# Mus musculus Keratin, type I cytoskeletal 14 (Krt14)

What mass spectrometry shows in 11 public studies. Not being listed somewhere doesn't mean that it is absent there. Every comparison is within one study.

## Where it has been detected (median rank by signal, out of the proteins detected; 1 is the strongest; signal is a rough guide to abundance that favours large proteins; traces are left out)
back skin | rank 7 of 3600 (1 study)
ear dermis | rank 8 of 2000 (1 study)
forepaw | rank 17 of 3500 (1 study)
skin | rank 21 of 2700 (3 studies, 11 to 120)
saliva | rank 46 of 2700 (1 study)
cornea | rank 70 of 1000 (2 studies, 59 to 80)
cornea (Mus musculus with Homo sapiens) | rank 81 of 830 (1 study)
oral lavage | rank 72 of 200 (1 study)
tear fluid | rank 230 of 1100 (1 study)

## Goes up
forepaws of mice; RDEB vs wild type, 3-4 weeks old: 2.3× (n=3)
forepaws of mice; RDEB vs wild type, 10 weeks old: 1.9× (n=3)
back skin of adult mice; imiquimod with vehicle gel vs vehicle gel only: 1.9× (n=6)